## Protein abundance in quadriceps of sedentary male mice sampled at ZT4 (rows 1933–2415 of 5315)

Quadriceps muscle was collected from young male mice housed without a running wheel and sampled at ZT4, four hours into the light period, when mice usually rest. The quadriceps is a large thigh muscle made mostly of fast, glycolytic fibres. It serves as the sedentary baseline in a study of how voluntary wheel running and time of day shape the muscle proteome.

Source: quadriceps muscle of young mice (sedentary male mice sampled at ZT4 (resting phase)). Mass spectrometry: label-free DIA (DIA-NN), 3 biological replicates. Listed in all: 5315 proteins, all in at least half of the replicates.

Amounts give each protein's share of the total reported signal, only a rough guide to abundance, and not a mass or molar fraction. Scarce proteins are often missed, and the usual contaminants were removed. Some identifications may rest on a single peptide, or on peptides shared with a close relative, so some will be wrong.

| gene | abundance (ppm) |
| --- | --- |
| Nudt16 | 14 |
| Crip2 | 14 |
| Txnrd2 | 14 |
| Armc1 | 14 |
| Ostf1 | 14 |
| Chmp4b | 14 |
| Dync1li1 | 14 |
| Eif4h | 14 |
| Anp32b | 14 |
| Iqgap1 | 14 |
| Myof | 14 |
| Filip1 | 14 |
| Lman1 | 14 |
| Ahnak2 | 14 |
| Lars2 | 14 |
| Erp29 | 14 |
| Mstn | 14 |
| Csnk2a1 | 14 |
| Tars2 | 14 |
| Clec3b | 14 |
| Gmps | 14 |
| Ubr3 | 14 |
| Rps24 | 14 |
| Mknk1 | 14 |
| Tmx3 | 14 |
| Tmem167a | 14 |
| Scpep1 | 14 |
| Rap1gds1 | 14 |
| Fus | 14 |
| Rcn2 | 14 |
| Tacc2 | 14 |
| Mtx1 | 14 |
| Nes | 14 |
| C5 | 14 |
| Slc25a31 | 14 |
| Ube2g2 | 14 |
| Ppm1a | 14 |
| Tpd52l2 | 14 |
| Tcea3 | 14 |
| Hspa14 | 14 |
| Plcd4 | 14 |
| Srsf7 | 14 |
| Dazap1 | 14 |
| Rab21 | 14 |
| Mrpl4 | 14 |
| Polr2i | 14 |
| Gcat | 14 |
| Drg1 | 14 |
| Napg | 14 |
| Eri3 | 14 |
| Tomm6 | 14 |
| Timm8b | 14 |
| Naa35 | 14 |
| Thnsl2 | 14 |
| Ostc | 14 |
| Kyat3 | 14 |
| Ppp2r5a | 14 |
| Rpap3 | 14 |
| Arfgap2 | 14 |
| Suox | 14 |
| Ston2 | 14 |
| Eif2a | 14 |
| Cept1 | 14 |
| Rbm38 | 13 |
| Dpep1 | 13 |
| Cox6a1 | 13 |
| Lmo7 | 13 |
| Cd9 | 13 |
| Khk | 13 |
| Fkbp8 | 13 |
| Alyref | 13 |
| Ctps1 | 13 |
| Ndufaf5 | 13 |
| Ccdc91 | 13 |
| Cacng1 | 13 |
| Slc25a10 | 13 |
| Myl4 | 13 |
| Bnip3 | 13 |
| Ache | 13 |
| Hnrnpul2 | 13 |
| Cyth2 | 13 |
| Smim13 | 13 |
| Pcyt2 | 13 |
| Mycbp | 13 |
| Ppp1r1a | 13 |
| Nmnat3 | 13 |
| Hmgn5 | 13 |
| Itga7 | 13 |
| Hsdl2 | 13 |
| Lama4 | 13 |
| Cad | 13 |
| Tmed7 | 13 |
| Acy1 | 13 |
| Gcn1 | 13 |
| Kank2 | 13 |
| Pcmtd1 | 13 |
| Cox15 | 13 |
| Emc3 | 13 |
| Stxbp3 | 13 |
| Tbc1d17 | 13 |
| Selenow | 13 |
| Cyrib | 13 |
| Gmfb | 13 |
| Smox | 13 |
| Ankle2 | 13 |
| Vps18 | 13 |
| Sdf2 | 13 |
| Crkl | 13 |
| Ap5s1 | 13 |
| Psmb6 | 13 |
| Msrb1 | 13 |
| Aldh5a1 | 13 |
| Mfap2 | 13 |
| Sec11a | 13 |
| Mrps36 | 13 |
| Asb15 | 13 |
| Clptm1 | 13 |
| Ganab | 13 |
| Cp | 13 |
| Niban1 | 13 |
| Cyth1 | 13 |
| Sord | 13 |
| Angptl7 | 13 |
| Myorg | 13 |
| Parp1 | 13 |
| Psmb4 | 13 |
| Ubqln4 | 13 |
| Pdcl3 | 13 |
| Usp4 | 13 |
| Lin7c | 13 |
| Kpna6 | 12 |
| Hrg | 12 |
| Osbpl1a | 12 |
| Sri | 12 |
| Rrbp1 | 12 |
| Vamp5 | 12 |
| Nbdy | 12 |
| Larp1 | 12 |
| Nfu1 | 12 |
| Aars2 | 12 |
| Fndc3b | 12 |
| Ehd3 | 12 |
| Nup155 | 12 |
| Selenof | 12 |
| Rabggtb | 12 |
| Ighg3 | 12 |
| Lnpep | 12 |
| Mrps27 | 12 |
| Ppp1r2 | 12 |
| Cdc37 | 12 |
| Clic1 | 12 |
| Tsnax | 12 |
| Sec24c | 12 |
| Dffa | 12 |
| Add3 | 12 |
| Tomm34 | 12 |
| Drg2 | 12 |
| Epb41 | 12 |
| Atp6v0d1 | 12 |
| Nek9 | 12 |
| Inppl1 | 12 |
| Acaa1a | 12 |
| Kif1c | 12 |
| Mapkapk5 | 12 |
| Gss | 12 |
| Erap1 | 12 |
| Acss1 | 12 |
| Tmx2 | 12 |
| Cpne3 | 12 |
| Antkmt | 12 |
| Ap2b1 | 12 |
| Ccdc134 | 12 |
| Bcs1l | 12 |
| Bag2 | 12 |
| Dcun1d1 | 12 |
| Hspa4l | 12 |
| Tmem65 | 12 |
| Ube2e1 | 12 |
| Pfdn5 | 12 |
| Atp13a1 | 12 |
| Dhx15 | 12 |
| Orm1 | 12 |
| Cmc1 | 12 |
| Matr3 | 12 |
| Glg1 | 12 |
| Arcn1 | 12 |
| Vkorc1 | 12 |
| Dcxr | 12 |
| Ldhd | 12 |
| Rps27l | 12 |
| Fn1 | 12 |
| Dlg1 | 12 |
| Otud7b | 12 |
| Cilp2 | 12 |
| Tiprl | 12 |
| Arl1 | 12 |
| Por | 12 |
| Perm1 | 12 |
| Adi1 | 12 |
| Babam1 | 12 |
| Dhrs7b | 12 |
| Myl10 | 12 |
| Gls | 12 |
| Sbds | 12 |
| Hectd1 | 12 |
| Timm23 | 12 |
| Ubqln1 | 12 |
| Usp19 | 12 |
| Srp72 | 12 |
| Chchd6 | 12 |
| Tatdn1 | 12 |
| Psme2 | 12 |
| Hgs | 12 |
| Mrpl21 | 12 |
| Mettl26 | 12 |
| Naalad2 | 11 |
| Samhd1 | 11 |
| Rtn3 | 11 |
| Fnta | 11 |
| Ube2h | 11 |
| Them6 | 11 |
| Eepd1 | 11 |
| Cpped1 | 11 |
| Pcyt1a | 11 |
| Iba57 | 11 |
| Ppm1f | 11 |
| Dusp28 | 11 |
| Khdrbs1 | 11 |
| Gstt1 | 11 |
| Lyrm4 | 11 |
| Mast4 | 11 |
| Oxnad1 | 11 |
| Sephs1 | 11 |
| Prpsap1 | 11 |
| Pdia4 | 11 |
| St3gal6 | 11 |
| Tsn | 11 |
| Cma1 | 11 |
| Rexo2 | 11 |
| Pecam1 | 11 |
| Dnaaf5 | 11 |
| Dpp7 | 11 |
| Rnf213 | 11 |
| Coa6 | 11 |
| Clpp | 11 |
| Lsm3 | 11 |
| Pacsin2 | 11 |
| Atp5if1 | 11 |
| Arhgef18 | 11 |
| Pygb | 11 |
| Arhgdib | 11 |
| Cap1 | 11 |
| Anp32e | 11 |
| Psme4 | 11 |
| Nhlrc2 | 11 |
| Babam2 | 11 |
| Pcnt | 11 |
| Myo18b | 11 |
| Ireb2 | 11 |
| Mrps18b | 11 |
| Pnpt1 | 11 |
| Pip4k2b | 11 |
| Eif4g3 | 11 |
| Mfsd3 | 11 |
| Ace | 11 |
| Cygb | 11 |
| Q8WUR0 | 11 |
| Atp2c1 | 11 |
| Mff | 11 |
| Fkbp5 | 11 |
| Cox20 | 11 |
| Esyt2 | 11 |
| Cdkn1b | 11 |
| Hp1bp3 | 11 |
| Cpne1 | 11 |
| Tubb3 | 11 |
| Sqstm1 | 11 |
| Nono | 11 |
| Rps6kb2 | 11 |
| Klc1 | 11 |
| Mrrf | 11 |
| Vps28 | 11 |
| Abcf3 | 11 |
| Lamtor1 | 11 |
| Rabep1 | 11 |
| Itgb4 | 11 |
| Afg1l | 11 |
| Itgb1bp2 | 11 |
| Tbca | 11 |
| Camk1 | 11 |
| Itm2a | 11 |
| Hmgb2 | 11 |
| Mmgt1 | 11 |
| Hras | 11 |
| Rhot1 | 11 |
| Aldh1l2 | 11 |
| Cald1 | 11 |
| Cyp27a1 | 11 |
| Pptc7 | 11 |
| Ndufaf1 | 11 |
| Rbbp9 | 11 |
| Abcb6 | 11 |
| Faf2 | 11 |
| Plp2 | 11 |
| Rbp4 | 11 |
| Dcakd | 11 |
| Hddc2 | 10 |
| Rpl37 | 10 |
| Sec31b | 10 |
| Ubxn6 | 10 |
| Pfdn1 | 10 |
| Csnk1d | 10 |
| Tnmd | 10 |
| Psma7 | 10 |
| Rab3a | 10 |
| Ruvbl1 | 10 |
| Pigt | 10 |
| Nudt4 | 10 |
| Ubxn4 | 10 |
| Arfip1 | 10 |
| Slc16a1 | 10 |
| Itih2 | 10 |
| Stk38 | 10 |
| Psma4 | 10 |
| Nit2 | 10 |
| Fam114a2 | 10 |
| Borcs5 | 10 |
| Ddah1 | 10 |
| Ubr1 | 10 |
| Ero1a | 10 |
| Exoc8 | 10 |
| Ube2v1 | 10 |
| Nploc4 | 10 |
| Trim16 | 10 |
| Pea15 | 10 |
| Tbcel | 10 |
| Rab35 | 10 |
| Mesd | 10 |
| Nt5c1a | 10 |
| Mtdh | 10 |
| Ndufaf4 | 10 |
| Tefm | 10 |
| Clcn1 | 10 |
| Stx4 | 10 |
| Nadsyn1 | 10 |
| Lamtor2 | 10 |
| Sub1 | 10 |
| Hsd17b12 | 9.9 |
| 2310061I04Rik | 9.9 |
| Stt3b | 9.9 |
| Dhx30 | 9.9 |
| Mocs3 | 9.9 |
| Apoe | 9.9 |
| Brox | 9.9 |
| Cog4 | 9.9 |
| Steap4 | 9.8 |
| Msrb2 | 9.8 |
| Ctsz | 9.8 |
| Nrbp1 | 9.8 |
| Mtor | 9.8 |
| Rhoc | 9.8 |
| Hk1 | 9.8 |
| Ppp2r5c | 9.7 |
| Ocrl | 9.7 |
| Akap1 | 9.7 |
| Gbp2 | 9.7 |
| Tomm40 | 9.7 |
| QNG1 | 9.7 |
| Ttc38 | 9.7 |
| Rae1 | 9.7 |
| Osbpl9 | 9.7 |
| F830016B08Rik | 9.7 |
| Nup98 | 9.7 |
| Spart | 9.7 |
| Lrrc2 | 9.7 |
| Pfdn4 | 9.6 |
| Smap | 9.6 |
| Cdh15 | 9.6 |
| Flii | 9.6 |
| Dnajb12 | 9.6 |
| Kbtbd13 | 9.6 |
| Csnk2b | 9.6 |
| Sdhaf2 | 9.6 |
| Mrps9 | 9.6 |
| Eif5b | 9.6 |
| Naa10 | 9.6 |
| Sco1 | 9.6 |
| Mrps23 | 9.6 |
| Zbtb8os | 9.6 |
| Lbr | 9.5 |
| Pdgfrb | 9.5 |
| Mrpl9 | 9.5 |
| Rcc1 | 9.5 |
| Ablim1 | 9.5 |
| Ezr | 9.5 |
| Arpc5 | 9.5 |
| Gpam | 9.5 |
| Rapsn | 9.5 |
| Sync | 9.4 |
| Lsm8 | 9.4 |
| Dusp13a | 9.4 |
| Vta1 | 9.4 |
| Thy1 | 9.4 |
| Ttll12 | 9.4 |
| Amacr | 9.4 |
| Icam1 | 9.4 |
| Yrdc | 9.4 |
| Lpcat3 | 9.4 |
| Etfrf1 | 9.4 |
| Abra | 9.3 |
| Abhd14b | 9.3 |
| Dynlt3 | 9.3 |
| Eif2b3 | 9.3 |
| Ctsl | 9.3 |
| Purb | 9.3 |
| Vasp | 9.3 |
| Lamp2 | 9.3 |
| Fdps | 9.3 |
| Phf5a | 9.3 |
| Ube2i | 9.3 |
| Rida | 9.3 |
| Nif3l1 | 9.3 |
| Dusp13 | 9.3 |
| Guk1 | 9.3 |
| Sntb2 | 9.2 |
| Mgll | 9.2 |
| Skic8 | 9.2 |
| Sec62 | 9.2 |
| Upf1 | 9.2 |
| Adrm1 | 9.2 |
| Bcam | 9.2 |
| Clic4 | 9.2 |
| Nmt1 | 9.2 |
| Egfr | 9.2 |
| G3bp1 | 9.2 |
| Thbs2 | 9.2 |
| Bnip1 | 9.2 |
| Dcaf8 | 9.2 |
| Nedd4l | 9.2 |
| Mthfs | 9.1 |
| Itih3 | 9.1 |
| Stat1 | 9.1 |
| Phykpl | 9.1 |
| Stx7 | 9.1 |
| Aak1 | 9.1 |
| Bola3 | 9.1 |
| Cpa3 | 9.1 |
| Dhrs11 | 9.1 |
| Iscu | 9 |
| Cul4a | 9 |
| Cc2d1b | 9 |
| Plaat3 | 9 |
| Parp4 | 9 |
| Emd | 9 |
| Sfn | 9 |
| Tbcb | 9 |
| Sec13 | 9 |
| Fubp1 | 9 |
| Trappc3 | 9 |
| Rpl37a | 9 |
| C2cd2 | 9 |
| Flot2 | 9 |
| Ptbp1 | 9 |
| Prkra | 8.9 |
| H1-1 | 8.9 |
| Abhd12 | 8.9 |
| Dnajb11 | 8.9 |
| Coa3 | 8.9 |
| Qki | 8.9 |
| Usp13 | 8.9 |
| F10 | 8.9 |
| Nup93 | 8.9 |
| Minpp1 | 8.9 |
| Pck2 | 8.9 |
| Carm1 | 8.9 |
| Agfg1 | 8.9 |
| Mtfr1l | 8.9 |
| Gclm | 8.9 |
| Hbs1l | 8.9 |
| Fem1aa | 8.8 |
| Rps15 | 8.8 |
| Retreg1 | 8.8 |
| Q91V76 | 8.8 |